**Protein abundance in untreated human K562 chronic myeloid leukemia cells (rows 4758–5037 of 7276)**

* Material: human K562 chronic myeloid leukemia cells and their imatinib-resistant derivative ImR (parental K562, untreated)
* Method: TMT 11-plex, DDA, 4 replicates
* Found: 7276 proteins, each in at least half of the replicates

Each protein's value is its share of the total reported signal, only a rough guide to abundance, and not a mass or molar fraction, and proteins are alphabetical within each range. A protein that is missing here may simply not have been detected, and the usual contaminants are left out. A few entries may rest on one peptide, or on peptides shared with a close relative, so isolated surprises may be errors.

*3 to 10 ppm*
{"symbol": "ACADSB", "name": "Short/branched chain specific acyl-CoA dehydrogenase, mitochondrial"}
{"symbol": "ACTR10", "name": "Actin-related protein 10"}
{"symbol": "ADAM9", "name": "Disintegrin and metalloproteinase domain-containing protein 9"}
{"symbol": "ADSS1", "name": "Adenylosuccinate synthetase isozyme 1"}
{"symbol": "AFTPH", "name": "Aftiphilin"}
{"symbol": "AKAP11", "name": "A-kinase anchor protein 11"}
{"symbol": "AMMECR1L", "name": "AMMECR1-like protein"}
{"symbol": "AMPD3", "name": "AMP deaminase 3"}
{"symbol": "AMZ2", "name": "Archaemetzincin-2"}
{"symbol": "ARFGEF2", "name": "Brefeldin A-inhibited guanine nucleotide-exchange protein 2"}
{"symbol": "ARHGAP12", "name": "Rho GTPase-activating protein 12"}
{"symbol": "ARMC10", "name": "Armadillo repeat-containing protein 10"}
{"symbol": "ARRB2", "name": "Beta-arrestin-2"}
{"symbol": "ARVCF", "name": "Splicing regulator ARVCF"}
{"symbol": "ASPM", "name": "Abnormal spindle-like microcephaly-associated protein"}
{"symbol": "ASS1", "name": "Argininosuccinate synthase"}
{"symbol": "ATG16L1", "name": "Autophagy-related protein 16-1"}
{"symbol": "ATG5", "name": "Autophagy protein 5"}
{"symbol": "ATM", "name": "Serine-protein kinase ATM"}
{"symbol": "ATP6V1C1", "name": "V-type proton ATPase subunit C 1"}
{"symbol": "ATR", "name": "Serine/threonine-protein kinase ATR"}
{"symbol": "BCOR", "name": "BCL-6 corepressor"}
{"symbol": "BRD1", "name": "Bromodomain-containing protein 1"}
{"symbol": "BRMS1", "name": "Breast cancer metastasis-suppressor 1"}
{"symbol": "BRWD1", "name": "Bromodomain and WD repeat-containing protein 1"}
{"symbol": "C11orf68", "name": "UPF0696 protein C11orf68"}
{"symbol": "C17orf75", "name": "Protein Njmu-R1"}
{"symbol": "C4BPA", "name": "C4b-binding protein alpha chain"}
{"symbol": "C5orf24", "name": "UPF0461 protein C5orf24"}
{"symbol": "C7orf25", "name": "UPF0415 protein C7orf25"}
{"symbol": "CASP10", "name": "Caspase-10"}
{"symbol": "CBX2", "name": "Chromobox protein homolog 2"}
{"symbol": "CD320", "name": "CD320 antigen"}
{"symbol": "CD82", "name": "CD82 antigen"}
{"symbol": "CD84", "name": "SLAM family member 5"}
{"symbol": "CDC42EP1", "name": "Cdc42 effector protein 1"}
{"symbol": "CEP290", "name": "Centrosomal protein of 290 kDa"}
{"symbol": "CHD7", "name": "Chromodomain-helicase-DNA-binding protein 7"}
{"symbol": "CHEK2", "name": "Serine/threonine-protein kinase Chk2"}
{"symbol": "CHMP2A", "name": "Charged multivesicular body protein 2a"}
{"symbol": "CLIP2", "name": "CAP-Gly domain-containing linker protein 2"}
{"symbol": "CLP1", "name": "Polyribonucleotide 5'-hydroxyl-kinase Clp1"}
{"symbol": "CMTM3", "name": "CKLF-like MARVEL transmembrane domain-containing protein 3"}
{"symbol": "COG5", "name": "Conserved oligomeric Golgi complex subunit 5"}
{"symbol": "COG6", "name": "Conserved oligomeric Golgi complex subunit 6"}
{"symbol": "COPS7B", "name": "COP9 signalosome complex subunit 7b"}
{"symbol": "COX7A2", "name": "Cytochrome c oxidase subunit 7A2, mitochondrial"}
{"symbol": "CREBBP", "name": "CREB-binding protein"}
{"symbol": "CTU1", "name": "Cytoplasmic tRNA 2-thiolation protein 1"}
{"symbol": "CUTC", "name": "Copper homeostasis protein cutC homolog"}
{"symbol": "DCUN1D1", "name": "DCN1-like protein 1"}
{"symbol": "DDX49", "name": "Probable ATP-dependent RNA helicase DDX49"}
{"symbol": "DENND4A", "name": "C-myc promoter-binding protein"}
{"symbol": "DLK1", "name": "Protein delta homolog 1"}
{"symbol": "DOCK6", "name": "Dedicator of cytokinesis protein 6"}
{"symbol": "DONSON", "name": "Protein downstream neighbor of Son"}
{"symbol": "E4F1", "name": "Transcription factor E4F1"}
{"symbol": "EBAG9", "name": "Receptor-binding cancer antigen expressed on SiSo cells"}
{"symbol": "ECSIT", "name": "Evolutionarily conserved signaling intermediate in Toll pathway, mitochondrial"}
{"symbol": "EIF5A2", "name": "Eukaryotic translation initiation factor 5A-2"}
{"symbol": "ELAPOR2", "name": "Endosome/lysosome-associated apoptosis and autophagy regulator family member 2"}
{"symbol": "ENPP3", "name": "Ectonucleotide pyrophosphatase/phosphodiesterase family member 3"}
{"symbol": "EPCAM", "name": "Epithelial cell adhesion molecule"}
{"symbol": "ERCC4", "name": "DNA repair endonuclease XPF"}
{"symbol": "ERN1", "name": "Serine/threonine-protein kinase/endoribonuclease IRE1"}
{"symbol": "ETNK1", "name": "Ethanolamine kinase 1"}
{"symbol": "EVL", "name": "Ena/VASP-like protein"}
{"symbol": "EXO1", "name": "Exonuclease 1"}
{"symbol": "FAM76B", "name": "Protein FAM76B"}
{"symbol": "FAR1", "name": "Fatty acyl-CoA reductase 1"}
{"symbol": "FARS2", "name": "Phenylalanine--tRNA ligase, mitochondrial"}
{"symbol": "FASTKD1", "name": "FAST kinase domain-containing protein 1, mitochondrial"}
{"symbol": "FASTKD3", "name": "FAST kinase domain-containing protein 3, mitochondrial"}
{"symbol": "FBXL20", "name": "F-box/LRR-repeat protein 20"}
{"symbol": "FBXL6", "name": "F-box/LRR-repeat protein 6"}
{"symbol": "FER", "name": "Tyrosine-protein kinase Fer"}
{"symbol": "FIGNL1", "name": "Fidgetin-like protein 1"}
{"symbol": "FPGT", "name": "Fucose-1-phosphate guanylyltransferase"}
{"symbol": "FRA10AC1", "name": "Protein FRA10AC1"}
{"symbol": "GADD45GIP1", "name": "Large ribosomal subunit protein mL64"}
{"symbol": "GFI1B", "name": "Zinc finger protein Gfi-1b"}
{"symbol": "GLE1", "name": "mRNA export factor GLE1"}
{"symbol": "GON7", "name": "EKC/KEOPS complex subunit GON7"}
{"symbol": "GPN3", "name": "GPN-loop GTPase 3"}
{"symbol": "GPR89A", "name": "Golgi pH regulator A"}
{"symbol": "GRK6", "name": "G protein-coupled receptor kinase 6"}
{"symbol": "GSTM2", "name": "Glutathione S-transferase Mu 2"}
{"symbol": "GUK1", "name": "Guanylate kinase"}
{"symbol": "H6PD", "name": "GDH/6PGL endoplasmic bifunctional protein"}
{"symbol": "HABP2", "name": "Factor VII-activating protease"}
{"symbol": "HEMK2", "name": "Methyltransferase HEMK2"}
{"symbol": "HGH1", "name": "Protein HGH1 homolog"}
{"symbol": "HOXB9", "name": "Homeobox protein Hox-B9"}
{"symbol": "HSPA1L", "name": "Heat shock 70 kDa protein 1-like"}
{"symbol": "HSPA6", "name": "Heat shock 70 kDa protein 6"}
{"symbol": "INO80", "name": "Chromatin-remodeling ATPase INO80"}
{"symbol": "INTS15", "name": "Integrator complex subunit 15"}
{"symbol": "IRAK4", "name": "Interleukin-1 receptor-associated kinase 4"}
{"symbol": "ITGAV", "name": "Integrin alpha-V"}
{"symbol": "ITPKC", "name": "Inositol-trisphosphate 3-kinase C"}
{"symbol": "JUND", "name": "Transcription factor JunD"}
{"symbol": "KATNB1", "name": "Katanin p80 WD40 repeat-containing subunit B1"}
{"symbol": "KCNN4", "name": "Intermediate conductance calcium-activated potassium channel protein 4"}
{"symbol": "KDM4B", "name": "Lysine-specific demethylase 4B"}
{"symbol": "KDM6A", "name": "Lysine-specific demethylase 6A"}
{"symbol": "KLF1", "name": "Krueppel-like factor 1"}
{"symbol": "L2HGDH", "name": "L-2-hydroxyglutarate dehydrogenase, mitochondrial"}
{"symbol": "L3MBTL3", "name": "Lethal(3)malignant brain tumor-like protein 3"}
{"symbol": "LACTB", "name": "Serine beta-lactamase-like protein LACTB, mitochondrial"}
{"symbol": "LAGE3", "name": "EKC/KEOPS complex subunit LAGE3"}
{"symbol": "LATS1", "name": "Serine/threonine-protein kinase LATS1"}
{"symbol": "LHFPL2", "name": "LHFPL tetraspan subfamily member 2 protein"}
{"symbol": "LRRC4B", "name": "Leucine-rich repeat-containing protein 4B"}
{"symbol": "LSM3", "name": "U6 snRNA-associated Sm-like protein LSm3"}
{"symbol": "LYPLA2", "name": "Acyl-protein thioesterase 2"}
{"symbol": "LYZ", "name": "Lysozyme C"}
{"symbol": "MAP2K7", "name": "Dual specificity mitogen-activated protein kinase kinase 7"}
{"symbol": "MAPKAP1", "name": "Target of rapamycin complex 2 subunit MAPKAP1"}
{"symbol": "MASTL", "name": "Serine/threonine-protein kinase greatwall"}
{"symbol": "MAU2", "name": "MAU2 chromatid cohesion factor homolog"}
{"symbol": "MAX", "name": "Protein max"}
{"symbol": "MBTD1", "name": "MBT domain-containing protein 1"}
{"symbol": "MEA1", "name": "Male-enhanced antigen 1"}
{"symbol": "MFSD6", "name": "Major facilitator superfamily domain-containing protein 6"}
{"symbol": "MGA", "name": "MAX gene-associated protein"}
{"symbol": "MGAT1", "name": "Alpha-1,3-mannosyl-glycoprotein 2-beta-N-acetylglucosaminyltransferase"}
{"symbol": "Mgu", "name": "Uroporphyrinogen-III synthase"}
{"symbol": "MLF1", "name": "Myeloid leukemia factor 1"}
{"symbol": "MNAT1", "name": "CDK-activating kinase assembly factor MAT1"}
{"symbol": "MOB4", "name": "MOB-like protein phocein"}
{"symbol": "MPV17", "name": "Mitochondrial inner membrane protein Mpv17"}
{"symbol": "MRPL10", "name": "Large ribosomal subunit protein uL10m"}
{"symbol": "MRPL21", "name": "Large ribosomal subunit protein bL21m"}
{"symbol": "MRPL41", "name": "Large ribosomal subunit protein mL41"}
{"symbol": "MRPL47", "name": "Large ribosomal subunit protein uL29m"}
{"symbol": "MT-CO3", "name": "Cytochrome c oxidase subunit 3"}
{"symbol": "MT1E", "name": "Metallothionein-1E"}
{"symbol": "MTF2", "name": "Metal-response element-binding transcription factor 2"}
{"symbol": "MTHFS", "name": "5-formyltetrahydrofolate cyclo-ligase"}
{"symbol": "MTMR6", "name": "Phosphatidylinositol-3,5-bisphosphate 3-phosphatase MTMR6"}
{"symbol": "MTSS2", "name": "Protein MTSS 2"}
{"symbol": "MTX2", "name": "Metaxin-2"}
{"symbol": "MUL1", "name": "Mitochondrial ubiquitin ligase activator of NFKB 1"}
{"symbol": "MVK", "name": "Mevalonate kinase"}
{"symbol": "MYF6", "name": "Myogenic factor 6"}
{"symbol": "N4BP3", "name": "NEDD4-binding protein 3"}
{"symbol": "NAA11", "name": "N-alpha-acetyltransferase 11"}
{"symbol": "NAT14", "name": "Probable N-acetyltransferase 14"}
{"symbol": "NBR1", "name": "Next to BRCA1 gene 1 protein"}
{"symbol": "NDOR1", "name": "NADPH-dependent diflavin oxidoreductase 1"}
{"symbol": "NDUFA5", "name": "NADH dehydrogenase [ubiquinone] 1 alpha subcomplex subunit 5"}
{"symbol": "NDUFAF2", "name": "NADH dehydrogenase [ubiquinone] 1 alpha subcomplex assembly factor 2"}
{"symbol": "NDUFS5", "name": "NADH dehydrogenase [ubiquinone] iron-sulfur protein 5"}
{"symbol": "NECAP1", "name": "Adaptin ear-binding coat-associated protein 1"}
{"symbol": "NEK4", "name": "Serine/threonine-protein kinase Nek4"}
{"symbol": "NFAT5", "name": "Nuclear factor of activated T-cells 5"}
{"symbol": "NFKBIB", "name": "NF-kappa-B inhibitor beta"}
{"symbol": "NFXL1", "name": "NF-X1-type zinc finger protein NFXL1"}
{"symbol": "NMNAT1", "name": "Nicotinamide/nicotinic acid mononucleotide adenylyltransferase 1"}
{"symbol": "NOMO2", "name": "BOS complex subunit NOMO2"}
{"symbol": "NSL1", "name": "Kinetochore-associated protein NSL1 homolog"}
{"symbol": "NUDT19", "name": "Acyl-coenzyme A diphosphatase NUDT19"}
{"symbol": "NXT1", "name": "NTF2-related export protein 1"}
{"symbol": "NXT2", "name": "NTF2-related export protein 2"}
{"symbol": "ORMDL2", "name": "ORM1-like protein 2"}
{"symbol": "PATL1", "name": "Protein PAT1 homolog 1"}
{"symbol": "PHF20L1", "name": "PHD finger protein 20-like protein 1"}
{"symbol": "PIGU", "name": "GPI-anchor transamidase component PIGU"}
{"symbol": "PIK3C2A", "name": "Phosphatidylinositol 4-phosphate 3-kinase C2 domain-containing subunit alpha"}
{"symbol": "PIKFYVE", "name": "1-phosphatidylinositol 3-phosphate 5-kinase"}
{"symbol": "PIP4K2B", "name": "Phosphatidylinositol 5-phosphate 4-kinase type-2 beta"}
{"symbol": "PLSCR1", "name": "Phospholipid scramblase 1"}
{"symbol": "POGLUT2", "name": "Protein O-glucosyltransferase 2"}
{"symbol": "POLR1D", "name": "DNA-directed RNA polymerases I and III subunit RPAC2"}
{"symbol": "POTEE", "name": "POTE ankyrin domain family member E"}
{"symbol": "PRDM2", "name": "PR domain zinc finger protein 2"}
{"symbol": "PRKCQ", "name": "Protein kinase C theta type"}
{"symbol": "PRKD2", "name": "Serine/threonine-protein kinase D2"}
{"symbol": "PRMT6", "name": "Protein arginine N-methyltransferase 6"}
{"symbol": "PRR12", "name": "Proline-rich protein 12"}
{"symbol": "PRTFDC1", "name": "Phosphoribosyltransferase domain-containing protein 1"}
{"symbol": "PSD4", "name": "PH and SEC7 domain-containing protein 4"}
{"symbol": "PSMD10", "name": "26S proteasome non-ATPase regulatory subunit 10"}
{"symbol": "PTGES2", "name": "Prostaglandin E synthase 2"}
{"symbol": "PUDP", "name": "Pseudouridine-5'-phosphatase"}
{"symbol": "QPCTL", "name": "Glutaminyl-peptide cyclotransferase-like protein"}
{"symbol": "QTRT2", "name": "Queuine tRNA-ribosyltransferase accessory subunit 2"}
{"symbol": "RAB4B", "name": "Ras-related protein Rab-4B"}
{"symbol": "RABGAP1", "name": "Rab GTPase-activating protein 1"}
{"symbol": "RABIF", "name": "Guanine nucleotide exchange factor MSS4"}
{"symbol": "RAD1", "name": "Cell cycle checkpoint protein RAD1"}
{"symbol": "RAMAC", "name": "RNA guanine-N7 methyltransferase activating subunit"}
{"symbol": "RANBP6", "name": "Ran-binding protein 6"}
{"symbol": "RBM24", "name": "RNA-binding protein 24"}
{"symbol": "REL", "name": "Proto-oncogene c-Rel"}
{"symbol": "RFX1", "name": "MHC class II regulatory factor RFX1"}
{"symbol": "RFX5", "name": "DNA-binding protein RFX5"}
{"symbol": "RGL2", "name": "Ral guanine nucleotide dissociation stimulator-like 2"}
{"symbol": "RNF13", "name": "E3 ubiquitin-protein ligase RNF13"}
{"symbol": "RRM2B", "name": "Ribonucleoside-diphosphate reductase subunit M2 B"}
{"symbol": "RSPRY1", "name": "RING finger and SPRY domain-containing protein 1"}
{"symbol": "RTN1", "name": "Reticulon-1"}
{"symbol": "SDR39U1", "name": "Epimerase family protein SDR39U1"}
{"symbol": "SELPLG", "name": "P-selectin glycoprotein ligand 1"}
{"symbol": "SETD1A", "name": "Histone-lysine N-methyltransferase SETD1A"}
{"symbol": "SETMAR", "name": "Histone-lysine N-methyltransferase SETMAR"}
{"symbol": "SH2D2A", "name": "SH2 domain-containing protein 2A"}
{"symbol": "SH3BP5L", "name": "SH3 domain-binding protein 5-like"}
{"symbol": "SIAE", "name": "Sialate O-acetylesterase"}
{"symbol": "SKP2", "name": "S-phase kinase-associated protein 2"}
{"symbol": "SLC25A15", "name": "Mitochondrial ornithine transporter 1"}
{"symbol": "SLC30A7", "name": "Zinc transporter 7"}
{"symbol": "SLC35B1", "name": "Solute carrier family 35 member B1"}
{"symbol": "SLC39A10", "name": "Zinc transporter ZIP10"}
{"symbol": "SLC39A8", "name": "Metal cation symporter ZIP8"}
{"symbol": "SLC6A6", "name": "Sodium- and chloride-dependent taurine transporter"}
{"symbol": "SNIP1", "name": "Smad nuclear-interacting protein 1"}
{"symbol": "SNRPB", "name": "Small nuclear ribonucleoprotein-associated proteins B and B'"}
{"symbol": "SPRYD4", "name": "SPRY domain-containing protein 4"}
{"symbol": "SRD5A3", "name": "Polyprenal reductase"}
{"symbol": "SREBF1", "name": "Sterol regulatory element-binding protein 1"}
{"symbol": "SRR", "name": "Serine racemase"}
{"symbol": "STARD3", "name": "StAR-related lipid transfer protein 3"}
{"symbol": "SYNJ1", "name": "Synaptojanin-1"}
{"symbol": "TAB2", "name": "TGF-beta-activated kinase 1 and MAP3K7-binding protein 2"}
{"symbol": "TAF4", "name": "Transcription initiation factor TFIID subunit 4"}
{"symbol": "TBC1D20", "name": "TBC1 domain family member 20"}
{"symbol": "TBCA", "name": "Tubulin-specific chaperone A"}
{"symbol": "TCAF2", "name": "TRPM8 channel-associated factor 2"}
{"symbol": "TCF20", "name": "Transcription factor 20"}
{"symbol": "TDP1", "name": "Tyrosyl-DNA phosphodiesterase 1"}
{"symbol": "TENT4B", "name": "Terminal nucleotidyltransferase 4B"}
{"symbol": "THEMIS2", "name": "Protein THEMIS2"}
{"symbol": "TMEM25", "name": "Transmembrane protein 25"}
{"symbol": "TNFRSF8", "name": "Tumor necrosis factor receptor superfamily member 8"}
{"symbol": "TRANK1", "name": "TPR and ankyrin repeat-containing protein 1"}
{"symbol": "TRIM3", "name": "Tripartite motif-containing protein 3"}
{"symbol": "TRIM38", "name": "E3 ubiquitin-protein ligase TRIM38"}
{"symbol": "TRUB1", "name": "Pseudouridylate synthase TRUB1"}
{"symbol": "TSTD2", "name": "Thiosulfate sulfurtransferase/rhodanese-like domain-containing protein 2"}
{"symbol": "TTC13", "name": "Tetratricopeptide repeat protein 13"}
{"symbol": "TTC38", "name": "Tetratricopeptide repeat protein 38"}
{"symbol": "TTC5", "name": "Tetratricopeptide repeat protein 5"}
{"symbol": "TUBB1", "name": "Tubulin beta-1 chain"}
{"symbol": "TUT7", "name": "Terminal uridylyltransferase 7"}
{"symbol": "TXN2", "name": "Thioredoxin, mitochondrial"}
{"symbol": "UBE2A", "name": "Ubiquitin-conjugating enzyme E2 A"}
{"symbol": "UBE2H", "name": "Ubiquitin-conjugating enzyme E2 H"}
{"symbol": "UBE2J1", "name": "Ubiquitin-conjugating enzyme E2 J1"}
{"symbol": "UCKL1", "name": "Uridine-cytidine kinase-like 1"}
{"symbol": "UNC119B", "name": "Protein unc-119 homolog B"}
{"symbol": "USF1", "name": "Upstream stimulatory factor 1"}
{"symbol": "USP25", "name": "Ubiquitin carboxyl-terminal hydrolase 25"}
{"symbol": "VKORC1L1", "name": "Vitamin K epoxide reductase complex subunit 1-like protein 1"}
{"symbol": "VPS13D", "name": "Intermembrane lipid transfer protein VPS13D"}
{"symbol": "VPS33A", "name": "Vacuolar protein sorting-associated protein 33A"}
{"symbol": "VPS8", "name": "Vacuolar protein sorting-associated protein 8 homolog"}
{"symbol": "VWA3B", "name": "von Willebrand factor A domain-containing protein 3B"}
{"symbol": "WASL", "name": "Actin nucleation-promoting factor WASL"}
{"symbol": "WDCP", "name": "WD repeat and coiled-coil-containing protein"}
{"symbol": "WDR37", "name": "WD repeat-containing protein 37"}
{"symbol": "WDR59", "name": "GATOR2 complex protein WDR59"}
{"symbol": "WDR62", "name": "WD repeat-containing protein 62"}
{"symbol": "WRAP73", "name": "WD repeat-containing protein WRAP73"}
{"symbol": "XYLB", "name": "Xylulose kinase"}
{"symbol": "YDJC", "name": "Carbohydrate deacetylase"}
{"symbol": "YIPF6", "name": "Protein YIPF6"}
{"symbol": "ZBTB11", "name": "Zinc finger and BTB domain-containing protein 11"}
{"symbol": "ZCRB1", "name": "Zinc finger CCHC-type and RNA-binding motif-containing protein 1"}
{"symbol": "ZEB2", "name": "Zinc finger E-box-binding homeobox 2"}
{"symbol": "ZFAND1", "name": "AN1-type zinc finger protein 1"}
{"symbol": "ZNF121", "name": "Zinc finger protein 121"}
{"symbol": "ZNF281", "name": "Zinc finger protein 281"}
{"symbol": "ZNF346", "name": "Zinc finger protein 346"}
{"symbol": "ZNF593", "name": "Zinc finger protein 593"}
{"symbol": "ZNF740", "name": "Zinc finger protein 740"}
{"symbol": "ZNF770", "name": "Zinc finger protein 770"}
{"symbol": "ZNFX1", "name": "NFX1-type zinc finger-containing protein 1"}
{"symbol": "ZNHIT2", "name": "Zinc finger HIT domain-containing protein 2"}
{"symbol": "ZSWIM8", "name": "Zinc finger SWIM domain-containing protein 8"}